Psma5 – Proteasome subunit alpha type-5, Rattus norvegicus

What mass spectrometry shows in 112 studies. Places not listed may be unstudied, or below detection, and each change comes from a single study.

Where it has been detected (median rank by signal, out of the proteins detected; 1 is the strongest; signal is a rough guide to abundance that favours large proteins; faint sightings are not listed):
thymus  rank 100 of 3800 (1 study)
spermatids  rank 260 of 4200 (1 study)
spermatocytes  rank 260 of 4300 (1 study)
PC12 cells  rank 270 of 3600 (3 studies, 210 to 390)
heart primordium  rank 460 of 7200 (1 study)
primitive heart tube  rank 470 of 7100 (1 study)
cultured neuronal cells  rank 460 of 6300 (1 study)
cortical neurons  rank 340 of 3300 (2 studies, 320 to 360)
astrocytes  rank 290 of 2200 (2 studies, 220 to 360)
INS-1 cells  rank 450 of 5000 (1 study)
NR8383 cells  rank 410 of 3700 (2 studies, 340 to 480)
RCS cells  rank 400 of 3400 (1 study)
INS-1E cells  rank 550 of 6300 (2 studies, 430 to 670)
retina  rank 180 of 690 (1 study)
INS-1 832/13 cells  rank 400 of 3200 (1 study)
oligodendrocyte precursor cells  rank 420 of 3400 (1 study)
right atrium  rank 540 of 5700 (1 study)
left atrium  rank 560 of 5600 (1 study)
testis  rank 420 of 3000 (4 studies, 360 to 540)
left ventricle  rank 570 of 5400 (1 study)
cardiomyocytes  rank 470 of 3500 (4 studies, 210 to 1000)
NR8383 macrophages  rank 290 of 1300 (1 study)
lung  rank 590 of 5100 (3 studies, 590 to 680)
spleen  rank 430 of 2600 (1 study)
cerebral cortex  rank 540 of 3900 (1 study)
Sertoli cells  rank 590 of 4400 (1 study)
C6 cells  rank 290 of 1100 (2 studies, 270 to 310)
medial amygdala  rank 620 of 4500 (1 study)
ovary  rank 450 of 2400 (1 study)
saliva  rank 180 of 360 (1 study)
cochlea  rank 440 of 2000 (1 study)
prostate  rank 620 of 3900 (1 study)
cardiac fibroblasts  rank 540 of 2800 (1 study)
cerebrospinal fluid  rank 320 of 990 (1 study)
bone marrow mesenchymal stromal cells  rank 880 of 7300 (1 study)
glomerulus  rank 830 of 6200 (1 study)
lateral septum  rank 660 of 3800 (1 study)
colon  rank 460 of 1800 (1 study)
right ventricle  rank 630 of 3200 (2 studies, 610 to 650)
skeletal muscle  rank 580 of 2600 (2 studies)
kidney tubules  rank 880 of 5900 (1 study)
liver  rank 660 of 3000 (14 studies, middle half 590 to 800)
neurointermediate lobe of pituitary  rank 1100 of 7400 (2 studies, 600 to 1500)
ependymal cells  rank 420 of 1100 (1 study)
neocortex  rank 730 of 3300 (1 study)
spinal cord  rank 950 of 5500 (4 studies, 530 to 1600)
periodontal ligament  rank 330 of 600 (1 study)
cerebellum molecular layer  rank 970 of 5100 (1 study)
atrial cardiomyocytes  rank 900 of 4400 (1 study)
primary hepatocytes  rank 640 of 2200 (1 study)
kidney  rank 880 of 4000 (6 studies, 780 to 1000)
heart ventricle  rank 670 of 2100 (1 study)
brain  rank 810 of 3100 (8 studies, middle half 690 to 890)
bronchoalveolar lavage fluid  rank 320 of 470 (1 study)
hippocampus  rank 950 of 4200 (10 studies, middle half 780 to 1200)
heart left ventricle  rank 870 of 3300 (4 studies, 700 to 1100)
cerebellar white matter  rank 1100 of 4900 (1 study)
nucleus accumbens  rank 1200 of 5900 (2 studies, 960 to 1400)
spinal dorsal horn  rank 650 of 1700 (1 study)
frontal cortex  rank 1200 of 5800 (2 studies, 630 to 1800)
blood  rank 600 of 1400 (1 study)
heart  rank 770 of 2100 (12 studies, middle half 670 to 890)
submandibular gland  rank 1200 of 4700 (1 study)
muscle  rank 720 of 1400 (1 study)
trigeminal ganglion  rank 1300 of 4800 (1 study)
visual cortex  rank 840 of 1900 (1 study)
cardiomyocyte-neuron co-culture  rank 1100 of 2500 (1 study)
medial prefrontal cortex  rank 1900 of 4500 (1 study)
R28 cells  rank 2700 of 4200 (1 study)

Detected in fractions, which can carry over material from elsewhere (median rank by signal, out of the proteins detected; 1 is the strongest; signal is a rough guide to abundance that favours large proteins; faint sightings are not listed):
liver, microsomes  rank 120 of 5400 (1 study)
brain, synaptic vesicles  rank 120 of 3200 (1 study)
INS-1E cells, cytoplasm  rank 360 of 6800 (1 study)
neonatal ventricular myocytes, culture medium  rank 140 of 620 (1 study)
cultured neuronal cells, culture medium  rank 320 of 2900 (1 study)
L6 myoblasts, membranes  rank 490 of 6200 (1 study)
PC12 cells, culture medium  rank 300 of 1600 (2 studies, 220 to 390)
juxtamedullary renal cortex, depleted of abundant proteins  rank 340 of 1500 (1 study)
outer renal cortex, depleted of abundant proteins  rank 370 of 1500 (1 study)
hippocampus, synaptoneurosomes  rank 820 of 3800 (1 study)
INS-1E cells, membranes  rank 2200 of 9300 (1 study)

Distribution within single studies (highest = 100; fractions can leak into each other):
fractions of INS-1E cells: cytoplasm 100, whole 34, membranes 8, nucleus 4

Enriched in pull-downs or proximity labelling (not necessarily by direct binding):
PDE2A2-mCherry pull-down vs mCherry alone [RFP-Trap pull-downs from neonatal rat ventricular myocytes]: quantified only in PDE2A2 bait (n=3)
PDE3A1-mCherry pull-down vs mCherry alone [RFP-Trap pull-downs from neonatal rat ventricular myocytes]: quantified only in PDE3A1 bait (n=3)
PDE3A2-mCherry pull-down vs mCherry alone [RFP-Trap pull-downs from neonatal rat ventricular myocytes]: quantified only in PDE3A2 bait (n=3)

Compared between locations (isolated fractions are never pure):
cytoplasm vs total lysate [Rattus norvegicus INS-1E cells]: 1.9-fold higher (n=3)
membrane fraction vs total lysate [Rattus norvegicus INS-1E cells]: 5.5-fold lower (n=3)
nucleus vs total lysate [Rattus norvegicus INS-1E cells]: 8.7-fold lower (n=3)
skeletal muscle vs liver, both fresh frozen [Rattus norvegicus]: 1.7-fold lower (n=4)
testis vs kidney [Rattus norvegicus]: 1.9-fold higher (n=4)
testis vs liver [Rattus norvegicus]: 1.6-fold higher (n=3)